Homo sapiens TMEM156, Transmembrane protein 156

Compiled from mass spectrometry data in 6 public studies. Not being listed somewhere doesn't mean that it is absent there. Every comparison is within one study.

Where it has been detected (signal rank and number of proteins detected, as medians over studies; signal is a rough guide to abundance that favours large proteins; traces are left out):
- PSN1 cells; rank 4400 of 8900 (1 study)
- H441 cells; rank 4500 of 7700 (2 studies, 4000 to 4900)
- PC-3 cells; rank 5100 of 9000 (1 study)
- OCI-Ly1 cells; rank 5000 of 7900 (1 study)

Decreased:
- influenza A virus infection (18 h) vs mock, in human A549 cells: quantified only in mock (n=3)
- JNJ-64619178 plus indisulam (96 h) vs DMSO, in human PSN1 pancreatic cancer cells: 1.6-fold (n=8)